## Wrn (DNA 3'-5' helicase) in Rattus norvegicus

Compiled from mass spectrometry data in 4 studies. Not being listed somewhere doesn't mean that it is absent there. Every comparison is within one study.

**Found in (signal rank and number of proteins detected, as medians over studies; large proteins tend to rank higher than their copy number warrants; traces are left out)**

- kidney	rank 4400 of 7600 (2 studies, 3900 to 4800)
- INS-1E cells	rank 5200 of 10000 (1 study)
- neurointermediate lobe of pituitary	rank 4600 of 6800 (1 study)

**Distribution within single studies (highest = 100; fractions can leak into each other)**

- fractions of INS-1E cells: nucleus 100, membranes 79, whole 47, cytoplasm 15

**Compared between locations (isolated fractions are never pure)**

- cytoplasm vs total lysate [Rattus norvegicus INS-1E cells]: 3.9x lower (n=3)
- nucleus vs total lysate [Rattus norvegicus INS-1E cells]: 2x higher (n=3)